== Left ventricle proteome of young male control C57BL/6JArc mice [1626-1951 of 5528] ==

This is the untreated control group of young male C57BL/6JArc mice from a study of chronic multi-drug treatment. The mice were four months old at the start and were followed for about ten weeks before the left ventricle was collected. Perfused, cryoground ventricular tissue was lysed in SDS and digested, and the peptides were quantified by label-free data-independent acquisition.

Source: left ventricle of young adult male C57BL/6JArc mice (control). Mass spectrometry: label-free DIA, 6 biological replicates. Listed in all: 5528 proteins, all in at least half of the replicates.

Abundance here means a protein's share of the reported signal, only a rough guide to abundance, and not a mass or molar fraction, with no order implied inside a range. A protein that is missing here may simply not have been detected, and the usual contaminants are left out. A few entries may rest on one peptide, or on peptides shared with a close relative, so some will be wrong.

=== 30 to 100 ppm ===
- Aak1 AP2-associated protein kinase 1
- Abcc9 ATP-binding cassette sub-family C member 9
- Abce1 ATP-binding cassette sub-family E member 1
- Abhd10 Palmitoyl-protein thioesterase ABHD10, mitochondrial
- Abhd14b Putative protein-lysine deacylase ABHD14B
- Adrm1 Proteasomal ubiquitin receptor ADRM1
- Akap12 A-kinase anchor protein 12
- Aldh3a2 Aldehyde dehydrogenase family 3 member A2
- Ambp Protein AMBP
- Ampd3 AMP deaminase 3
- Ank3 Ankyrin-3
- Anp32b Acidic leucine-rich nuclear phosphoprotein 32 family member B
- Anxa1 Annexin A1
- Atp5mj ATP synthase F(0) complex subunit j, mitochondrial
- Atp6v0a1 V-type proton ATPase 116 kDa subunit a 1
- Atp6v1b2 V-type proton ATPase subunit B, brain isoform
- Atp6v1e1 V-type proton ATPase subunit E 1
- B2m Beta-2-microglobulin
- Btf3l4 Transcription factor BTF3 homolog 4
- Ca3 Carbonic anhydrase 3
- Cab39 Calcium-binding protein 39
- Camk2a Calcium/calmodulin-dependent protein kinase type II subunit alpha
- Carhsp1 Calcium-regulated heat stable protein 1
- Cavin3 Caveolae-associated protein 3
- Cdk5 Cyclin-dependent kinase 5
- Chp1 Calcineurin B homologous protein 1
- Clic5 Chloride intracellular channel protein 5
- Clpx ATP-dependent clpX-like chaperone, mitochondrial
- Clta Clathrin light chain A
- Cnbp CCHC-type zinc finger nucleic acid binding protein
- Cnn3 Calponin-3
- Cobll1 Cordon-bleu protein-like 1
- Copb1 Coatomer subunit beta
- Cops2 COP9 signalosome complex subunit 2
- Cr1l Complement component receptor 1-like protein
- Ctbp1 C-terminal-binding protein 1
- Ctnnd1 Catenin delta-1
- Cyrib CYFIP-related Rac1 interactor B
- Dazap1 DAZ-associated protein 1
- Dctn3 Dynactin subunit 3
- Dctn5 Dynactin subunit 5
- Dido1 Death-inducer obliterator 1
- Dnajc28 DnaJ homolog subfamily C member 28
- Dync1i2 Cytoplasmic dynein 1 intermediate chain 2
- E0CYV9 Uncharacterized protein C4orf54 homolog
- Echdc1 Ethylmalonyl-CoA decarboxylase
- Ecpas Proteasome adapter and scaffold protein ECM29
- Eea1 Early endosome antigen 1
- Efhd2 EF-hand domain-containing protein D2
- Eif2s2 Eukaryotic translation initiation factor 2 subunit 2
- Eif3l Eukaryotic translation initiation factor 3 subunit L
- Eif4g2 Eukaryotic translation initiation factor 4 gamma 2
- Elmo1 Engulfment and cell motility protein 1
- Emc6 ER membrane protein complex subunit 6
- Eng Endoglin
- Erlin2 Erlin-2
- Erp44 Endoplasmic reticulum resident protein 44
- Ezr Ezrin
- Farsb Phenylalanine--tRNA ligase beta subunit
- Fdx2 Ferredoxin-2, mitochondrial
- Fhod3 FH1/FH2 domain-containing protein 3
- Fmnl1 Formin-like protein 1
- Fn1 Fibronectin
- Fn3k Fructosamine-3-kinase
- Fubp1 Far upstream element-binding protein 1
- Golga1 Golgin subfamily A member 1
- Gps1 COP9 signalosome complex subunit 1
- Guf1 Translation factor Guf1, mitochondrial
- Hdhd5 Haloacid dehalogenase-like hydrolase domain-containing 5
- Hint3 Adenosine 5'-monophosphoramidase HINT3
- Hmgb2 High mobility group protein B2
- Hmox2 Heme oxygenase 2
- Hnrnpa0 Heterogeneous nuclear ribonucleoprotein A0
- Hnrnpc Heterogeneous nuclear ribonucleoproteins C1/C2
- Hnrnph2 Heterogeneous nuclear ribonucleoprotein H2
- Hnrnpul2 Heterogeneous nuclear ribonucleoprotein U-like protein 2
- Hsd17b11 Estradiol 17-beta-dehydrogenase 11
- Impa2 Inositol monophosphatase 2
- Inmt Indolethylamine N-methyltransferase
- Ipo7 Importin-7
- Itga6 Integrin alpha-6
- Itsn2 Intersectin-2
- Khdrbs1 KH domain-containing, RNA-binding, signal transduction-associated protein 1
- Kpna1 Importin subunit alpha-5
- Kpna4 Importin subunit alpha-3
- Ktn1 Kinectin
- Lama5 Laminin subunit alpha-5
- Lars1 Leucine--tRNA ligase, cytoplasmic
- Lin7c Protein lin-7 homolog C
- Lnpk Endoplasmic reticulum junction formation protein lunapark
- Lrpap1 Alpha-2-macroglobulin receptor-associated protein
- Lzic Protein LZIC
- Macroh2a2 Core histone macro-H2A.2
- Magoh/Magohb Protein mago nashi homolog
- Mars1 Methionine--tRNA ligase, cytoplasmic
- Mat2b Methionine adenosyltransferase 2 subunit beta
- Matr3 Matrin-3
- Mcat Malonyl-CoA-acyl carrier protein transacylase, mitochondrial
- Mesd LRP chaperone MESD
- Metap2 Methionine aminopeptidase 2
- Mrpl15 Large ribosomal subunit protein uL15m
- Mrpl16 Large ribosomal subunit protein uL16m
- Mrpl17 Large ribosomal subunit protein bL17m
- Mrpl19 Large ribosomal subunit protein bL19m
- Mrpl34 Large ribosomal subunit protein bL34m
- Mrpl44 Large ribosomal subunit protein mL44
- Mrpl48 Large ribosomal subunit protein mL48
- Mrpl53 Large ribosomal subunit protein mL53
- Mrps14 Small ribosomal subunit protein uS14m
- Mrps18b Small ribosomal subunit protein mS40
- Mrps21 Small ribosomal subunit protein bS21m
- Mrps28 Small ribosomal subunit protein bS1m
- Mrps31 Small ribosomal subunit protein mS31
- Mrps6 Small ribosomal subunit protein bS6m
- Msl1 Male-specific lethal 1 homolog
- Mtif2 Translation initiation factor IF-2, mitochondrial
- Myl1 Myosin light chain 1/3, skeletal muscle isoform
- Myo18a Unconventional myosin-XVIIIa
- Nae1 NEDD8-activating enzyme E1 regulatory subunit
- Nhlrc2 NHL repeat-containing protein 2
- Nif3l1 NIF3-like protein 1
- Nol3 Nucleolar protein 3
- Npc2 NPC intracellular cholesterol transporter 2
- P06330 Ig heavy chain V region AC38 205.12
- Pakap PALM2-AKAP2 fusion protein
- Parva Alpha-parvin
- Pdp1 [Pyruvate dehydrogenase [acetyl-transferring]]-phosphatase 1, mitochondrial
- Pgk2 Phosphoglycerate kinase 2
- Phyh Phytanoyl-CoA dioxygenase, peroxisomal
- Plin5 Perilipin-5
- Poldip2 Polymerase delta-interacting protein 2
- Ppid Peptidyl-prolyl cis-trans isomerase D
- Ppil1 Peptidyl-prolyl cis-trans isomerase-like 1
- Ppp1r12a Protein phosphatase 1 regulatory subunit 12A
- Ppt1 Palmitoyl-protein thioesterase 1
- Preb Guanine nucleotide-exchange factor SEC12
- Prune1 Exopolyphosphatase PRUNE1
- Psmd5 26S proteasome non-ATPase regulatory subunit 5
- Puf60 Poly(U)-binding-splicing factor PUF60
- Pxmp4 Peroxisomal membrane protein 4
- Qki KH domain-containing RNA-binding protein QKI
- Rabggta Geranylgeranyl transferase type-2 subunit alpha
- Ralb Ras-related protein Ral-B
- Rbm38 RNA-binding protein 38
- Rbx1 E3 ubiquitin-protein ligase RBX1
- Rcc1 Regulator of chromosome condensation
- Rdh13 Retinol dehydrogenase 13
- Rmnd1 Required for meiotic nuclear division protein 1 homolog
- Rpn2 Dolichyl-diphosphooligosaccharide--protein glycosyltransferase subunit 2
- RTRAF RNA transcription, translation and transport factor protein
- Sarnp SAP domain-containing ribonucleoprotein
- Scamp3 Secretory carrier-associated membrane protein 3
- Sdcbp Syntenin-1
- Sdhaf1 Succinate dehydrogenase assembly factor 1, mitochondrial
- Sec22b Vesicle-trafficking protein SEC22b
- Sec31a Protein transport protein Sec31A
- Septin11 Septin-11
- Sf3b1 Splicing factor 3B subunit 1
- Sh3bgrl3 SH3 domain-binding glutamic acid-rich-like protein 3
- Sirt2 NAD-dependent protein deacetylase sirtuin-2
- Slc44a2 Choline transporter-like protein 2
- Smim8 Small integral membrane protein 8
- Smpx Small muscular protein
- Smyd2 N-lysine methyltransferase SMYD2
- Snrpb Small nuclear ribonucleoprotein-associated protein B
- Snrpd2 Small nuclear ribonucleoprotein Sm D2
- Snx2 Sorting nexin-2
- Spta1 Spectrin alpha chain, erythrocytic 1
- Stat3 Signal transducer and activator of transcription 3
- Steap4 Metalloreductase STEAP4
- Stk24 Serine/threonine-protein kinase 24
- Stk38 Serine/threonine-protein kinase 38
- Stoml2 Stomatin-like protein 2, mitochondrial
- Strap Serine-threonine kinase receptor-associated protein
- Strn3 Striatin-3
- Sub1 Activated RNA polymerase II transcriptional coactivator p15
- Sugt1 Protein SGT1 homolog
- Sun2 SUN domain-containing protein 2
- Svil Supervillin
- Tars1 Threonine--tRNA ligase 1, cytoplasmic
- Them4 Acyl-coenzyme A thioesterase THEM4
- Timm22 Mitochondrial import inner membrane translocase subunit Tim22
- Tinagl1 Tubulointerstitial nephritis antigen-like
- Tkfc Triokinase/FMN cyclase
- Tmed4 Transmembrane emp24 domain-containing protein 4
- Tmem186 Transmembrane protein 186
- Tmem43 Transmembrane protein 43
- Tmlhe Trimethyllysine dioxygenase, mitochondrial
- Tmx1 Thioredoxin-related transmembrane protein 1
- Tmx3 Protein disulfide-isomerase TMX3
- Tor1aip1 Torsin-1A-interacting protein 1
- Trim28 Transcription intermediary factor 1-beta
- Trip10 Cdc42-interacting protein 4
- Txnrd1 Thioredoxin reductase 1, cytoplasmic
- Uba3 NEDD8-activating enzyme E1 catalytic subunit
- Ube2i SUMO-conjugating enzyme UBC9
- Ube3a Ubiquitin-protein ligase E3A
- Ubqln1 Ubiquilin-1
- Ubxn1 UBX domain-containing protein 1
- Ubxn7 UBX domain-containing protein 7
- Uchl1 Ubiquitin carboxyl-terminal hydrolase isozyme L1
- Ufc1 Ubiquitin-fold modifier-conjugating enzyme 1
- Usp9x Ubiquitin carboxyl-terminal hydrolase 9X
- Wfs1 Wolframin
- Xpnpep1 Xaa-Pro aminopeptidase 1
- Yap1 Transcriptional coactivator YAP1
- Yars1 Tyrosine--tRNA ligase, cytoplasmic
- Zfyve19 Abscission/NoCut checkpoint regulator

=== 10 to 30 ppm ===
- Aar2 Protein AAR2 homolog
- Aars1 Alanine--tRNA ligase, cytoplasmic
- Ado 2-aminoethanethiol dioxygenase
- Afg3l1 Mitochondrial inner membrane m-AAA protease component AFG3L1
- Ap2b1 AP-2 complex subunit beta
- Arcn1 Coatomer subunit delta
- Asb2 Ankyrin repeat and SOCS box protein 2
- Atp6v1d V-type proton ATPase subunit D
- Atp6v1g1 V-type proton ATPase subunit G 1
- Bola2 BolA-like protein 2
- Ca14 Carbonic anhydrase 14
- Cab39l Calcium-binding protein 39-like
- Cacnb2 Voltage-dependent L-type calcium channel subunit beta-2
- Ccpg1 Cell cycle progression protein 1
- Cd93 Complement component C1q receptor
- Cep131 Centrosomal protein of 131 kDa
- Chmp5 Charged multivesicular body protein 5
- Ciapin1 Anamorsin
- Clasp1 CLIP-associating protein 1
- Cnn1 Calponin-1
- Coq10b Coenzyme Q-binding protein COQ10 homolog B, mitochondrial
- Cpd Carboxypeptidase D
- Csnk2b Casein kinase II subunit beta
- Czib CXXC motif containing zinc binding protein
- Ddx19a ATP-dependent RNA helicase DDX19A
- Dhrs7 Dehydrogenase/reductase SDR family member 7
- Dtymk Thymidylate kinase
- Dynlt3 Dynein light chain Tctex-type 3
- Ears2 Nondiscriminating glutamyl-tRNA synthetase EARS2, mitochondrial
- Ebp 3-beta-hydroxysteroid-Delta(8),Delta(7)-isomerase
- Emc1 ER membrane protein complex subunit 1
- Epb41 Protein 4.1
- Fam98a Protein FAM98A
- Farsa Phenylalanine--tRNA ligase alpha subunit
- Fetub Fetuin-B
- Fyco1 FYVE and coiled-coil domain-containing protein 1
- Ggct Gamma-glutamylcyclotransferase
- Glg1 Golgi apparatus protein 1
- Gpcpd1 Glycerophosphocholine phosphodiesterase GPCPD1
- Gsk3a Glycogen synthase kinase-3 alpha
- Gspt1 Eukaryotic peptide chain release factor GTP-binding subunit ERF3A
- Gss Glutathione synthetase
- Hnmt Histamine N-methyltransferase
- Hprt1 Hypoxanthine-guanine phosphoribosyltransferase
- Htatip2 Protein HTATIP2
- Inhca Inhibitor of carbonic anhydrase
- Irgm1 Immunity-related GTPase family M protein 1
- Itga1 Integrin alpha-1
- Kank2 KN motif and ankyrin repeat domain-containing protein 2
- Khsrp Far upstream element-binding protein 2
- Lrba Lipopolysaccharide-responsive and beige-like anchor protein
- Lyrm7 Complex III assembly factor LYRM7
- Maip1 m-AAA protease-interacting protein 1, mitochondrial
- Mars2 Methionine--tRNA ligase, mitochondrial
- Mff Mitochondrial fission factor
- Mipep Mitochondrial intermediate peptidase
- Mrpl14 Large ribosomal subunit protein uL14m
- Mrpl43 Large ribosomal subunit protein mL43
- Mrps24 Small ribosomal subunit protein uS3m
- Mylk Myosin light chain kinase, smooth muscle
- Nans N-acetylneuraminate-9-phosphate synthase
- Nap1l1 Nucleosome assembly protein 1-like 1
- Ndufaf1 Complex I intermediate-associated protein 30, mitochondrial
- Nes Nestin
- Npepl1 Probable aminopeptidase NPEPL1
- Nsf Vesicle-fusing ATPase
- Nudt13 NAD(P)H pyrophosphatase NUDT13, mitochondrial
- Palm Paralemmin-1
- Pdf Peptide deformylase, mitochondrial
- Pdlim4 PDZ and LIM domain protein 4
- Pex19 Peroxisomal biogenesis factor 19
- Pgrmc1 Membrane-associated progesterone receptor component 1
- Phyhip Phytanoyl-CoA hydroxylase-interacting protein
- Pik3r1 Phosphatidylinositol 3-kinase regulatory subunit alpha
- Pin1 Peptidyl-prolyl cis-trans isomerase NIMA-interacting 1
- Pitpna Phosphatidylinositol transfer protein alpha isoform
- Plpp3 Phospholipid phosphatase 3
- Ppp1r14c Protein phosphatase 1 regulatory subunit 14C
- Prodh Proline dehydrogenase 1, mitochondrial
- Prxl2a Peroxiredoxin-like 2A
- Psap Prosaposin
- Ptbp1 Polypyrimidine tract-binding protein 1
- Rab35 Ras-related protein Rab-35
- Rap1b Ras-related protein Rap-1b
- Rapgef2 Rap guanine nucleotide exchange factor 2
- Rbm39 RNA-binding protein 39
- Rbmx RNA-binding motif protein, X chromosome
- Rcsd1 CapZ-interacting protein
- Rexo2 Oligoribonuclease, mitochondrial
- Rrbp1 Ribosome-binding protein 1
- Sars2 Serine--tRNA ligase, mitochondrial
- Sbds Ribosome maturation protein SBDS
- Set Protein SET
- Sf3b3 Splicing factor 3B subunit 3
- Sh3glb1 Endophilin-B1
- Sh3glb2 Endophilin-B2
- Skic3 Superkiller complex protein 3
- Slc25a51 Mitochondrial nicotinamide adenine dinucleotide transporter SLC25A51
- Slc8a2 Sodium/calcium exchanger 2
- Sms Spermine synthase
- Sorbs3 Vinexin
- Spag9 C-Jun-amino-terminal kinase-interacting protein 4
- Stat5b Signal transducer and activator of transcription 5B
- Sync Syncoilin
- Tbc1d4 TBC1 domain family member 4
- Timm17a Mitochondrial import inner membrane translocase subunit Tim17-A
- Timm9 Mitochondrial import inner membrane translocase subunit Tim9
- Tmed5 Transmembrane emp24 domain-containing protein 5
- Tmem256 Transmembrane protein 256
- Tmod4 Tropomodulin-4
- Tra2b Transformer-2 protein homolog beta
- Ttc19 Tetratricopeptide repeat protein 19, mitochondrial
- U2af2 Splicing factor U2AF 65 kDa subunit
- Ube2z Ubiquitin-conjugating enzyme E2 Z
- Ubqln4 Ubiquilin-4
- Xpnpep3 Xaa-Pro aminopeptidase 3
- Yme1l1 ATP-dependent zinc metalloprotease YME1L1
- Zyx Zyxin